## Schizosaccharomyces pombe 20S-pre-rRNA D-site endonuclease nob1 (nob1)

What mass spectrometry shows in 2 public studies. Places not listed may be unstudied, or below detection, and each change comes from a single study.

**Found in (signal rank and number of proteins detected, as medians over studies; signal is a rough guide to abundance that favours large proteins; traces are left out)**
- cultured cells	#1500 of 3600 (1 study)

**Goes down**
- Schizosaccharomyces pombe whole-cell lysates; phosphate-free medium for 4 h vs before starvation: 1.5-fold
- Schizosaccharomyces pombe whole-cell lysates; phosphate-free medium for 8 h vs before starvation: 2.3-fold
- Schizosaccharomyces pombe whole-cell lysates; phosphate-free medium for 12 h vs before starvation: 2.5-fold
- Schizosaccharomyces pombe whole-cell lysates; phosphate-free medium for 24 h vs before starvation: 2.5-fold